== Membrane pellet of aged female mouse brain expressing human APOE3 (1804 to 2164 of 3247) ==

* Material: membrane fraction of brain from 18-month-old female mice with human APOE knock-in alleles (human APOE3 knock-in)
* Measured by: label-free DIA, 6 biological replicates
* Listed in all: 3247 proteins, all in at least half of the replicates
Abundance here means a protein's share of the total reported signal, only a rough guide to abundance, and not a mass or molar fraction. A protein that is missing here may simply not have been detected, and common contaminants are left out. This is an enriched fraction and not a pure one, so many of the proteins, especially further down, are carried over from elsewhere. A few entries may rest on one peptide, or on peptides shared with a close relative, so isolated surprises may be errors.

* Mras [O08989] | 59 ppm, annotated in: cell membrane
* Gripap1 [Q8VD04] | 58 ppm, annotated in: early endosome membrane and recycling endosome membrane
* Daam1 [Q8BPM0] | 58 ppm, annotated in: cytoplasm and cytoskeleton
* Omp [Q64288] | 58 ppm, annotated in: cytoplasm
* Krt18 [P05784] | 58 ppm, annotated in: nucleus and cytoplasm
* Slc12a6 [Q924N4] | 58 ppm, annotated in: cell membrane and basolateral cell membrane
* Snta1 [Q61234] | 58 ppm, annotated in: cell membrane and sarcolemma
* Tnpo2 [Q99LG2] | 58 ppm, annotated in: cytoplasm and nucleus
* Mpp1 [P70290] | 58 ppm, annotated in: cell membrane and cell projection
* Glg1 [Q61543] | 58 ppm, annotated in: cell membrane and Golgi
* Aldh7a1 [Q9DBF1] | 58 ppm, annotated in: cytoplasm and cytosol
* Mfsd6 [Q8CBH5] | 58 ppm, annotated in: membrane
* Cops4 [O88544] | 58 ppm, annotated in: cytoplasm and nucleus
* Coq9 [Q8K1Z0] | 58 ppm, annotated in: mitochondrion
* Ntrk2 [P15209] | 58 ppm, annotated in: cell membrane and endosome membrane
* Puf60 [Q3UEB3] | 58 ppm, annotated in: nucleus
* Tmx3 [Q8BXZ1] | 58 ppm, annotated in: endoplasmic reticulum
* Sf3b1 [Q99NB9] | 58 ppm, annotated in: nucleus
* Wbp11 [Q923D5] | 57 ppm, annotated in: nucleus and cytoplasm
* Sdr39u1 [Q5M8N4] | 57 ppm
* Plcb3 [P51432] | 57 ppm, annotated in: cytoplasm and membrane
* Lsm8 [Q6ZWM4] | 57 ppm, annotated in: nucleus
* Wdr11 [Q8K1X1] | 57 ppm, annotated in: cytoplasm and cytoskeleton
* Lars1 [Q8BMJ2] | 57 ppm, seen in 3 of 6, annotated in: cytoplasm
* Me1 [P06801] | 57 ppm, annotated in: cytoplasm
* Spr [Q64105] | 57 ppm, annotated in: cytoplasm
* Plch2 [A2AP18] | 57 ppm, annotated in: cytoplasm and cell membrane
* Scp2 [P32020] | 57 ppm, annotated in: cytoplasm and peroxisome
* Nubpl [Q9CWD8] | 57 ppm, annotated in: mitochondrion
* Arhgef33 [Q8BW86] | 57 ppm, seen in 5 of 6
* Cpne9 [Q1RLL3] | 57 ppm
* Eif3a [P23116] | 57 ppm, annotated in: cytoplasm and cytoskeleton
* Lman1 [Q9D0F3] | 57 ppm, annotated in: endoplasmic reticulum and Golgi
* Capza1 [P47753] | 57 ppm, annotated in: cytoplasm and cytoskeleton
* Fnbp1 [Q80TY0] | 57 ppm, annotated in: cytoplasm and cytoskeleton
* Rrbp1 [Q99PL5] | 57 ppm, annotated in: endoplasmic reticulum
* Micu3 [Q9CTY5] | 57 ppm, annotated in: mitochondrion
* Ddb1 [Q3U1J4] | 57 ppm, annotated in: cytoplasm and nucleus
* Psmd11 [Q8BG32] | 57 ppm
* Usp7 [Q6A4J8] | 57 ppm, annotated in: nucleus and cytoplasm
* Ap1g1 [P22892] | 56 ppm, annotated in: Golgi and cytoplasmic vesicle
* Ptk2 [P34152] | 56 ppm, annotated in: cell junction and focal adhesion
* Ppa1 [Q9D819] | 56 ppm, annotated in: cytoplasm
* Ptgr3 [Q8BGC4] | 56 ppm, annotated in: peroxisome
* Eif2s3x [Q9Z0N1] | 56 ppm, annotated in: cytoplasm and cytosol
* Nudt16l1 [Q8VHN8] | 56 ppm, annotated in: nucleus
* Arhgef4 [Q7TNR9] | 56 ppm, seen in 3 of 6, annotated in: cytoplasm
* Clpp [O88696] | 56 ppm, annotated in: mitochondrion
* Ablim3 [Q69ZX8] | 56 ppm, annotated in: cytoplasm
* Arfgef2 [A2A5R2] | 56 ppm, annotated in: cytoplasm and membrane
* Iglon5 [Q8HW98] | 56 ppm, annotated in: secreted
* Atp6ap2 [Q9CYN9] | 56 ppm, annotated in: endoplasmic reticulum and lysosome
* Tpr [F6ZDS4] | 56 ppm, annotated in: nucleus and nuclear pore complex
* Sntb2 [Q61235] | 56 ppm, annotated in: membrane and cytoplasmic vesicle
* Isca2 [Q9DCB8] | 56 ppm, annotated in: mitochondrion
* Nrn1 [Q8CFV4] | 56 ppm, annotated in: cell membrane and synapse
* Eci2 [Q9WUR2] | 56 ppm, annotated in: mitochondrion and peroxisome
* Tnpo3 [Q6P2B1] | 55 ppm, annotated in: nucleus and cytoplasm
* Numa1 [E9Q7G0] | 55 ppm, annotated in: nucleus and nucleoplasm
* Slc25a35 [Q5SWT3] | 55 ppm, annotated in: mitochondrion
* Ethe1 [Q9DCM0] | 55 ppm, annotated in: cytoplasm and nucleus
* Letmd1 [Q924L1] | 55 ppm, annotated in: mitochondrion and nucleus
* Txnrd2 [Q9JLT4] | 55 ppm, annotated in: mitochondrion
* Pls3 [Q99K51] | 55 ppm, annotated in: cytoplasm
* Rab35 [Q6PHN9] | 55 ppm, annotated in: cell membrane and membrane
* Chmp6 [P0C0A3] | 55 ppm, annotated in: endomembrane system and endosome membrane
* Lnpk [Q7TQ95] | 55 ppm, annotated in: endoplasmic reticulum
* Ppp1r1b [Q60829] | 55 ppm, annotated in: cytoplasm
* Plxna1 [P70206] | 55 ppm, annotated in: cell membrane
* Exoc1 [Q8R3S6] | 55 ppm, annotated in: midbody and midbody ring
* Necab2 [Q91ZP9] | 55 ppm, annotated in: cytoplasm and cell projection
* Tomm20 [Q9DCC8] | 55 ppm, annotated in: mitochondrion
* Vps53 [Q8CCB4] | 55 ppm, annotated in: Golgi and endosome membrane
* Itfg1 [Q99KW9] | 55 ppm, annotated in: secreted and membrane
* Cst3 [P21460] | 55 ppm, annotated in: secreted
* Map7d2 [A2AG50] | 54 ppm, annotated in: cytoplasm and cytoskeleton
* Bcr [Q6PAJ1] | 54 ppm, annotated in: postsynaptic density and cell projection
* Lancl1 [O89112] | 54 ppm, annotated in: cytoplasm and cell membrane
* Prpsap2 [Q8R574] | 54 ppm
* Snap29 [Q9ERB0] | 54 ppm, annotated in: cytoplasm and Golgi
* Cnpy2 [Q9QXT0] | 54 ppm, annotated in: endoplasmic reticulum
* Tp53bp1 [P70399] | 54 ppm, annotated in: nucleus and chromosome
* Mrps23 [Q8VE22] | 54 ppm, annotated in: mitochondrion
* Top2b [Q64511] | 54 ppm, seen in 3 of 6, annotated in: nucleus and nucleolus
* Aldh1a1 [P24549] | 54 ppm, annotated in: cytoplasm and cytosol
* Cux2 [P70298] | 54 ppm, annotated in: nucleus
* Mrpl4 [Q9DCU6] | 54 ppm, annotated in: mitochondrion
* Endog [O08600] | 54 ppm, seen in 3 of 6, annotated in: mitochondrion
* Ubap2l [Q80X50] | 54 ppm, annotated in: nucleus and chromosome
* Grid1 [Q61627] | 54 ppm, annotated in: postsynaptic cell membrane
* Dmac2l [Q9CRA7] | 54 ppm, annotated in: mitochondrion
* Fyttd1 [Q91Z49] | 54 ppm, annotated in: nucleus and nucleoplasm
* Eipr1 [Q8K0G5] | 54 ppm, annotated in: Golgi
* Tspan9 [Q8BJU2] | 54 ppm, annotated in: membrane
* Pigu [Q8K358] | 54 ppm, annotated in: endoplasmic reticulum
* Dlgap2 [Q8BJ42] | 54 ppm, annotated in: cell membrane and postsynaptic density
* Mecr [Q9DCS3] | 54 ppm, annotated in: mitochondrion
* Apod [P51910] | 54 ppm, annotated in: secreted
* Raly [Q64012] | 54 ppm, annotated in: nucleus
* Sel1l [Q9Z2G6] | 54 ppm, annotated in: endoplasmic reticulum
* Jam3 [Q9D8B7] | 54 ppm, annotated in: cell membrane and cell junction
* Cmtm5 [Q9D6G9] | 54 ppm, annotated in: membrane
* Mccc1 [Q99MR8] | 53 ppm, annotated in: mitochondrion
* Rnf14 [Q9JI90] | 53 ppm, annotated in: cytoplasm and nucleus
* Pef1 [Q8BFY6] | 53 ppm, annotated in: cytoplasm and endoplasmic reticulum
* Suclg2 [Q9Z2I8] | 53 ppm, annotated in: mitochondrion
* Slc18a2 [Q8BRU6] | 53 ppm, annotated in: cytoplasmic vesicle and secretory vesicle
* Strip1 [Q8C079] | 53 ppm, annotated in: cytoplasm
* Acyp1 [P56376] | 53 ppm
* Gosr2 [O35166] | 53 ppm, annotated in: Golgi and endoplasmic reticulum
* Rhot2 [Q8JZN7] | 53 ppm, annotated in: mitochondrion
* Ptk2b [Q9QVP9] | 53 ppm, annotated in: cytoplasm and perinuclear region
* Fam171a2 [A2A699] | 53 ppm, annotated in: membrane
* Diras1 [Q91Z61] | 53 ppm, annotated in: cell membrane
* Kif5b [Q61768] | 53 ppm, annotated in: cytoplasm and cytoskeleton
* Rasgrf1 [P27671] | 53 ppm
* Rcc1 [Q8VE37] | 53 ppm, annotated in: nucleus and chromosome
* Anp32b [Q9EST5] | 53 ppm, annotated in: nucleus
* Ly6h [Q9WUC3] | 53 ppm, annotated in: cell membrane
* RO60 [O08848] | 53 ppm, annotated in: cytoplasm
* Tdrkh [Q80VL1] | 53 ppm, annotated in: cytoplasm and mitochondrion
* Rasgrf2 [P70392] | 53 ppm, annotated in: cytoplasm and cell membrane
* Smap1 [Q91VZ6] | 53 ppm, annotated in: cell membrane
* Cndp2 [Q9D1A2] | 53 ppm, annotated in: cytoplasm
* Eif1b [Q9CXU9] | 53 ppm
* Tinagl1 [Q99JR5] | 53 ppm, annotated in: secreted
* Nt5c [Q9JM14] | 53 ppm, annotated in: cytoplasm
* Pa2g4 [P50580] | 53 ppm, annotated in: cytoplasm and nucleus
* Dcakd [Q8BHC4] | 53 ppm
* Eml2 [Q7TNG5] | 53 ppm, annotated in: cytoplasm and cytoskeleton
* Cyria [Q8BHZ0] | 53 ppm, annotated in: membrane
* Mapre3 [Q6PER3] | 52 ppm, annotated in: cytoplasm and cytoskeleton
* Brsk2 [Q69Z98] | 52 ppm, annotated in: cytoplasm and cytoskeleton
* Ccsap [Q8QZT2] | 52 ppm, annotated in: cytoplasm and cytoskeleton
* Cltb [Q6IRU5] | 52 ppm, annotated in: cytoplasmic vesicle membrane and membrane
* Kcnn2 [P58390] | 52 ppm, seen in 5 of 6, annotated in: membrane and cytoplasm
* Ist1 [Q9CX00] | 52 ppm, annotated in: cytoplasmic vesicle and cytoplasm
* Nisch [Q80TM9] | 52 ppm, annotated in: cell membrane and cytoplasm
* Psmd12 [Q9D8W5] | 52 ppm
* Ahcy [P50247] | 52 ppm, annotated in: cytoplasm and melanosome
* Scfd1 [Q8BRF7] | 52 ppm, annotated in: cytoplasm and endoplasmic reticulum
* Smc1a [Q9CU62] | 52 ppm, annotated in: nucleus and chromosome
* Klc2 [O88448] | 52 ppm, annotated in: cytoplasm and cytoskeleton
* Ssr4 [Q62186] | 52 ppm, annotated in: endoplasmic reticulum
* Crat [P47934] | 52 ppm, annotated in: endoplasmic reticulum and peroxisome
* Marchf5 [Q3KNM2] | 52 ppm, annotated in: mitochondrion and endoplasmic reticulum
* Psmd7 [P26516] | 52 ppm
* Slc25a19 [Q9DAM5] | 52 ppm, annotated in: mitochondrion
* Stx8 [O88983] | 52 ppm, annotated in: membrane
* Pnpla6 [Q3TRM4] | 52 ppm, annotated in: endoplasmic reticulum
* Rad23b [P54728] | 52 ppm, annotated in: nucleus and cytoplasm
* Xkr4 [Q5GH67] | 52 ppm, annotated in: cell membrane
* Maip1 [Q8BHE8] | 51 ppm, annotated in: mitochondrion
* Cfl2 [P45591] | 51 ppm, annotated in: nucleus and cytoplasm
* Cbx3 [P23198] | 51 ppm, annotated in: nucleus
* Hdgf [P51859] | 51 ppm, annotated in: nucleus and cytoplasm
* Strn3 [Q9ERG2] | 51 ppm, annotated in: cytoplasm and membrane
* Cdc37 [Q61081] | 51 ppm, annotated in: cytoplasm
* Cul3 [Q9JLV5] | 51 ppm, annotated in: nucleus and Golgi
* Sgpl1 [Q8R0X7] | 51 ppm, annotated in: endoplasmic reticulum
* Hmgb1 [P63158] | 51 ppm, annotated in: nucleus and cytoplasm
* Nup93 [Q8BJ71] | 51 ppm, annotated in: nucleus and nuclear pore complex
* Emd [O08579] | 51 ppm, annotated in: nucleus
* Adcy2 [Q80TL1] | 51 ppm, annotated in: membrane and cell membrane
* Sap18 [O55128] | 51 ppm, annotated in: nucleus and cytoplasm
* Pdap1 [Q3UHX2] | 51 ppm
* Piwil1 [Q9JMB7] | 51 ppm, seen in 3 of 6, annotated in: cytoplasm
* Vps51 [Q3UVL4] | 51 ppm, annotated in: Golgi and recycling endosome
* Tecpr1 [Q80VP0] | 51 ppm, annotated in: cytoplasmic vesicle and autophagosome membrane
* Slc39a12 [Q5FWH7] | 51 ppm, annotated in: membrane
* Rpl5 [P47962] | 51 ppm, annotated in: cytoplasm and nucleus
* Nme2 [Q01768] | 51 ppm, annotated in: cytoplasm and cell projection
* Osbp [Q3B7Z2] | 51 ppm, annotated in: cytoplasm and cytosol
* Pdpr [Q7TSQ8] | 51 ppm, seen in 5 of 6, annotated in: mitochondrion
* Madd [Q80U28] | 51 ppm, annotated in: cell membrane and cytoplasm
* Dag1 [Q62165] | 51 ppm, annotated in: secreted and extracellular space
* Psmc1 [P62192] | 50 ppm, annotated in: cytoplasm and nucleus
* Cpsf7 [Q8BTV2] | 50 ppm, annotated in: nucleus and cytoplasm
* Rangap1 [P46061] | 50 ppm, annotated in: cytoplasm and nucleus
* Pgrmc2 [Q80UU9] | 50 ppm, annotated in: membrane and nucleus
* Aplp1 [Q03157] | 50 ppm, annotated in: cell membrane and cytoplasm
* Aldh4a1 [Q8CHT0] | 50 ppm, annotated in: mitochondrion
* Parva [Q9EPC1] | 50 ppm, annotated in: cell junction and focal adhesion
* Fah [P35505] | 50 ppm
* Vps13a [Q5H8C4] | 50 ppm, annotated in: mitochondrion and endoplasmic reticulum
* Cisd2 [Q9CQB5] | 50 ppm, seen in 3 of 6, annotated in: endoplasmic reticulum and mitochondrion
* Isyna1 [Q9JHU9] | 50 ppm, annotated in: cytoplasm
* Mrps31 [Q61733] | 50 ppm, annotated in: mitochondrion
* Ralgapb [Q8BQZ4] | 50 ppm
* Agap3 [Q8VHH5] | 50 ppm, annotated in: cytoplasm
* Iqsec3 [Q3TES0] | 50 ppm, annotated in: cytoplasm and postsynaptic density
* Ache [P21836] | 50 ppm, annotated in: synapse and secreted
* Rbmx [Q9WV02] | 50 ppm, annotated in: nucleus
* Eprs1 [Q8CGC7] | 50 ppm, annotated in: cytoplasm and cytosol
* Tfam [P40630] | 50 ppm, annotated in: mitochondrion and nucleus
* Gsta4 [P24472] | 50 ppm, annotated in: cytoplasm
* Thrap3 [Q569Z6] | 50 ppm, annotated in: nucleus and nucleoplasm
* Lgi2 [Q8K4Z0] | 50 ppm, annotated in: secreted
* Nln [Q91YP2] | 50 ppm, annotated in: mitochondrion and cytoplasm
* Ilvbl [Q8BU33] | 50 ppm, annotated in: endoplasmic reticulum
* Rpl15 [Q9CZM2] | 50 ppm, annotated in: cytoplasm
* Rgs6 [Q9Z2H2] | 49 ppm, annotated in: cytoplasm and cytosol
* Cldn11 [Q60771] | 49 ppm, annotated in: cell junction and tight junction
* Sf1 [Q64213] | 49 ppm, annotated in: nucleus
* Dgke [Q9R1C6] | 49 ppm, annotated in: membrane and cytoplasm
* Hacd3 [Q8K2C9] | 49 ppm, annotated in: endoplasmic reticulum
* Strn4 [P58404] | 49 ppm, annotated in: cytoplasm and membrane
* Pik3r4 [Q8VD65] | 49 ppm, annotated in: late endosome and cytoplasmic vesicle
* Ndufab1 [Q9CR21] | 49 ppm, annotated in: mitochondrion
* Virma [A2AIV2] | 49 ppm, seen in 3 of 6, annotated in: nucleus and nucleoplasm
* Acss1 [Q99NB1] | 49 ppm, annotated in: mitochondrion
* Prxl2b [Q9DB60] | 49 ppm, annotated in: cytoplasm and cytosol
* Gcdh [Q60759] | 49 ppm, annotated in: mitochondrion
* Rab3gap2 [Q8BMG7] | 49 ppm, annotated in: cytoplasm and endoplasmic reticulum
* Fahd1 [Q8R0F8] | 49 ppm, annotated in: mitochondrion and cytoplasm
* Gsk3a [Q2NL51] | 49 ppm
* Ehd4 [Q9EQP2] | 49 ppm, annotated in: early endosome membrane and recycling endosome membrane
* Gnl1 [P36916] | 49 ppm
* Dip2b [Q3UH60] | 49 ppm, annotated in: cell projection and dendrite
* Ptprn [Q60673] | 49 ppm, annotated in: membrane and cytoplasmic vesicle
* Exoc7 [O35250] | 49 ppm, annotated in: cytoplasm and cytosol
* G3bp2 [P97379] | 49 ppm, annotated in: cytoplasm and stress granule
* Clcn6 [O35454] | 48 ppm, annotated in: late endosome membrane
* Homer2 [Q9QWW1] | 48 ppm, annotated in: cytoplasm and cell membrane
* Itgav [P43406] | 48 ppm, annotated in: cell membrane and cell junction
* Crk [Q64010] | 48 ppm, annotated in: cytoplasm and cell membrane
* Get4 [Q9D1H7] | 48 ppm, annotated in: cytoplasm and cytosol
* Nid1 [P10493] | 48 ppm, annotated in: secreted and extracellular space
* Kif21a [Q9QXL2] | 48 ppm, annotated in: cytoplasm and cytoskeleton
* Abi3 [Q8BYZ1] | 48 ppm, seen in 3 of 6, annotated in: cytoplasm
* Dnpep [Q9Z2W0] | 48 ppm, annotated in: cytoplasm
* Anpep [P97449] | 48 ppm, annotated in: cell membrane
* Mcts1 [Q9DB27] | 48 ppm, annotated in: cytoplasm
* Pgp [Q8CHP8] | 48 ppm
* Psma3 [O70435] | 48 ppm, annotated in: cytoplasm and nucleus
* Adam10 [O35598] | 48 ppm, annotated in: cell membrane and Golgi
* Rpl30 [P62889] | 48 ppm, annotated in: cytoplasm
* Cacng8 [Q8VHW2] | 48 ppm, annotated in: cell membrane and postsynaptic density membrane
* Afdn [Q9QZQ1] | 48 ppm, annotated in: cell junction and adherens junction
* Paqr4 [Q9JJE4] | 48 ppm, annotated in: Golgi
* Rftn2 [Q8CHX7] | 48 ppm, annotated in: cell membrane
* Mvp [Q9EQK5] | 48 ppm, annotated in: cytoplasm and nucleus
* Ccdc127 [Q3TC33] | 48 ppm
* Arcn1 [Q5XJY5] | 48 ppm, seen in 3 of 6, annotated in: cytoplasm and Golgi
* Map2k4 [P47809] | 48 ppm, annotated in: cytoplasm and nucleus
* Camlg [P49070] | 48 ppm, annotated in: endoplasmic reticulum
* Fbll1 [Q80WS3] | 48 ppm, annotated in: nucleus and nucleolus
* Cops6 [O88545] | 47 ppm, annotated in: cytoplasm and nucleus
* Trim9 [Q8C7M3] | 47 ppm, annotated in: cytoplasm and cell projection
* Epm2aip1 [Q8VEH5] | 47 ppm, annotated in: endoplasmic reticulum
* Nit2 [Q9JHW2] | 47 ppm, annotated in: cytoplasm
* Cops8 [Q8VBV7] | 47 ppm, annotated in: cytoplasm and nucleus
* Isoc1 [Q91V64] | 47 ppm
* Cend1 [Q9JKC6] | 47 ppm, annotated in: membrane
* Akr7a2 [Q8CG76] | 47 ppm, annotated in: mitochondrion and Golgi
* Ric8a [Q3TIR3] | 47 ppm, annotated in: cytoplasm and cell cortex
* Ccdc22 [Q9JIG7] | 47 ppm, annotated in: endosome and cytoplasm
* Tmco1 [Q921L3] | 47 ppm, annotated in: endoplasmic reticulum and Golgi
* Cox20 [Q9D7J4] | 47 ppm, annotated in: mitochondrion
* Hapln1 [Q9QUP5] | 47 ppm, annotated in: secreted and extracellular space
* FAM120A [Q6A0A9] | 47 ppm, annotated in: cytoplasm and cell membrane
* Smu1 [Q3UKJ7] | 47 ppm, annotated in: cytoplasm and nucleus
* Shmt2 [Q9CZN7] | 47 ppm, annotated in: mitochondrion and cytoplasm
* Ubr4 [A2AN08] | 46 ppm, annotated in: cytoplasm and cytoskeleton
* Cdc42bpb [Q7TT50] | 46 ppm, annotated in: cytoplasm and cell membrane
* Psmd8 [Q9CX56] | 46 ppm
* Magi2 [Q9WVQ1] | 46 ppm, annotated in: cytoplasm and late endosome
* Pmfbp1 [Q9WVQ0] | 46 ppm, seen in 3 of 6, annotated in: cell projection and cilium
* Rbm8a [Q9CWZ3] | 46 ppm, annotated in: nucleus and cytoplasm
* Ube2d3 [P61079] | 46 ppm, annotated in: cell membrane and endosome membrane
* Acot2 [Q9QYR9] | 46 ppm, annotated in: mitochondrion
* Slc6a5 [Q761V0] | 46 ppm, seen in 4 of 6, annotated in: cell membrane
* Grb2 [Q60631] | 46 ppm, annotated in: nucleus and cytoplasm
* Trim46 [Q7TNM2] | 46 ppm, annotated in: cell projection and axon
* Col4a1 [P02463] | 46 ppm, annotated in: secreted and extracellular space
* Itgb2 [P11835] | 46 ppm, annotated in: cell membrane and membrane raft
* Fkbp1b [Q9Z2I2] | 46 ppm, annotated in: cytoplasm and sarcoplasmic reticulum
* Prmt8 [Q6PAK3] | 46 ppm, annotated in: cell membrane
* Pcbp3 [P57722] | 46 ppm, annotated in: cytoplasm
* Nedd4l [Q8CFI0] | 46 ppm, annotated in: cytoplasm and Golgi
* Nmral1 [Q8K2T1] | 46 ppm, seen in 5 of 6, annotated in: cytoplasm and perinuclear region
* Zc2hc1a [Q8BJH1] | 46 ppm
* Faim2 [Q8K097] | 46 ppm, annotated in: cell membrane and membrane raft
* Stx6 [Q9JKK1] | 46 ppm, annotated in: Golgi and recycling endosome membrane
* Sik3 [Q6P4S6] | 46 ppm, annotated in: cytoplasm
* Myo1c [Q9WTI7] | 46 ppm, annotated in: cytoplasm and nucleus
* Cpne1 [Q8C166] | 46 ppm, annotated in: nucleus and cytoplasm
* Fry [E9Q8I9] | 45 ppm, annotated in: cytoplasm and cytoskeleton
* Tmem143 [Q8VD26] | 45 ppm, annotated in: membrane
* Ppp1cc [P63087] | 45 ppm, annotated in: cytoplasm and nucleus
* Kpna6 [O35345] | 45 ppm, annotated in: cytoplasm
* Serbp1 [Q9CY58] | 45 ppm, annotated in: cytoplasm and nucleus
* Prnp [P04925] | 45 ppm, annotated in: cell membrane and Golgi
* Nova2 [A0A1W2P872] | 45 ppm, annotated in: nucleus
* Tbl2 [Q9R099] | 45 ppm
* Csnk1a1 [Q8BK63] | 45 ppm, annotated in: cytoplasm and cytoskeleton
* Dars1 [Q922B2] | 45 ppm, annotated in: cytoplasm
* Llgl1 [Q80Y17] | 45 ppm, annotated in: early endosome membrane and Golgi
* Wnk2 [Q3UH66] | 45 ppm, annotated in: cytoplasm and cell membrane
* Ipo7 [Q9EPL8] | 45 ppm, annotated in: cytoplasm and nucleus
* Eif2s1 [Q6ZWX6] | 45 ppm, annotated in: cytoplasm and stress granule
* Pigs [Q6PD26] | 45 ppm, annotated in: endoplasmic reticulum
* Cav1 [P49817] | 45 ppm, annotated in: Golgi and cell membrane
* Pgs1 [Q8BHF7] | 45 ppm, annotated in: mitochondrion
* Lamp2 [P17047] | 45 ppm, annotated in: lysosome and endosome membrane
* Tom1 [O88746] | 45 ppm, annotated in: cytoplasm and endosome membrane
* Rpl8 [P62918] | 45 ppm, annotated in: cytoplasm
* Dock3 [Q8CIQ7] | 45 ppm, annotated in: cytoplasm
* Ppp1r21 [Q3TDD9] | 45 ppm, annotated in: early endosome
* Vars1 [Q9Z1Q9] | 45 ppm
* Slmap [Q3URD3] | 45 ppm, annotated in: cell membrane and sarcolemma
* Hsd17b13 [Q8VCR2] | 45 ppm, seen in 4 of 6, annotated in: lipid droplet and endoplasmic reticulum
* Cirbp [P60824] | 45 ppm, seen in 5 of 6, annotated in: nucleus and nucleoplasm
* Chd4 [Q6PDQ2] | 45 ppm, annotated in: nucleus and cytoplasm
* Rab8a [P55258] | 44 ppm, seen in 4 of 6, annotated in: cell membrane and Golgi
* Cdh10 [P70408] | 44 ppm, annotated in: cell membrane
* Slc7a10 [P63115] | 44 ppm, annotated in: cell membrane
* Itm2b [O89051] | 44 ppm, annotated in: Golgi and cell membrane
* Adss1 [P28650] | 44 ppm, annotated in: cytoplasm and membrane
* Sdhc [Q9CZB0] | 44 ppm, annotated in: mitochondrion
* Ppp2r5b [Q6PD28] | 44 ppm, annotated in: cytoplasm
* Gstk1 [Q9DCM2] | 44 ppm, annotated in: mitochondrion
* Gart [Q64737] | 44 ppm
* Yars2 [Q8BYL4] | 44 ppm, annotated in: mitochondrion
* Gsr [P47791] | 44 ppm, annotated in: mitochondrion and cytoplasm
* Dctn4 [Q8CBY8] | 44 ppm, annotated in: cytoplasm and cytoskeleton
* Aifm3 [Q3TY86] | 44 ppm, annotated in: mitochondrion
* Camk4 [P08414] | 44 ppm, annotated in: cytoplasm and nucleus
* Exoc6b [A6H5Z3] | 44 ppm
* Abca5 [Q8K448] | 44 ppm, annotated in: Golgi and lysosome
* Slc4a8 [Q8JZR6] | 44 ppm, annotated in: cell membrane and apical cell membrane
* Ube3c [Q80U95] | 44 ppm
* Mtpn [P62774] | 44 ppm, annotated in: cytoplasm and nucleus
* Set [Q9EQU5] | 43 ppm, annotated in: cytoplasm and cytosol
* Ergic1 [Q9DC16] | 43 ppm, annotated in: endoplasmic reticulum and Golgi
* Pgam5 [Q8BX10] | 43 ppm, seen in 3 of 6, annotated in: mitochondrion
* Ppp6c [Q9CQR6] | 43 ppm, annotated in: mitochondrion and cytoplasm
* Sf3b2 [Q3UJB0] | 43 ppm, annotated in: nucleus
* Snrnp40 [Q6PE01] | 43 ppm, annotated in: nucleus
* Pls1 [Q3V0K9] | 43 ppm, annotated in: cytoplasm and cell projection
* Itsn2 [Q9Z0R6] | 43 ppm, annotated in: cytoplasm
* Tcp11l1 [Q8BTG3] | 43 ppm
* Mcat [Q8R3F5] | 43 ppm, annotated in: mitochondrion
* Gde1 [Q9JL56] | 43 ppm, annotated in: cell membrane and cytoplasmic vesicle membrane
* Smarce1 [O54941] | 43 ppm, annotated in: nucleus
* Cdk18 [Q04899] | 43 ppm
* Slc23a2 [Q9EPR4] | 43 ppm, annotated in: cell membrane
* Psmd14 [O35593] | 43 ppm
* Taok2 [Q6ZQ29] | 43 ppm, annotated in: cytoplasmic vesicle membrane and cytoplasm
* Ilk [O55222] | 43 ppm, annotated in: cell junction and focal adhesion
* Lmbrd2 [Q8C561] | 43 ppm, annotated in: cell membrane
* Surf4 [Q64310] | 43 ppm, annotated in: endoplasmic reticulum and Golgi
* Clybl [Q8R4N0] | 43 ppm, annotated in: mitochondrion
* Copa [Q8CIE6] | 43 ppm, annotated in: cytoplasm and Golgi
* Oxsm [Q9D404] | 43 ppm, annotated in: mitochondrion
* Ecpas [Q6PDI5] | 43 ppm, annotated in: endoplasmic reticulum and endosome
* Eif5 [P59325] | 43 ppm, annotated in: cytoplasm
* Rmdn1 [Q9DCV4] | 42 ppm, annotated in: cytoplasm and cytoskeleton
* Hdac2 [P70288] | 42 ppm, annotated in: nucleus and cytoplasm
* Ube2o [Q6ZPJ3] | 42 ppm, annotated in: cytoplasm and nucleus
* Hint3 [Q9CPS6] | 42 ppm, annotated in: cytoplasm and nucleus